== gatE, Glutamyl-tRNA(Gln) amidotransferase subunit E in Methanococcus maripaludis ==

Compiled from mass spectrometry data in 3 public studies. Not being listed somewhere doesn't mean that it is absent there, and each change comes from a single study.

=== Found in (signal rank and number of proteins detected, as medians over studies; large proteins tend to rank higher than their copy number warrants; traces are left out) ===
cultured cells  #340 of 730 (3 studies, 300 to 360)
cultured cells (Methanococcus maripaludis with Desulfovibrio vulgaris)  #1300 of 3000 (1 study)

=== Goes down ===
HR2 coculture sample 1000 vs ancestral coculture [syntrophic coculture of Methanococcus maripaludis and Desulfovibrio vulgaris]: 1.6x (n=5)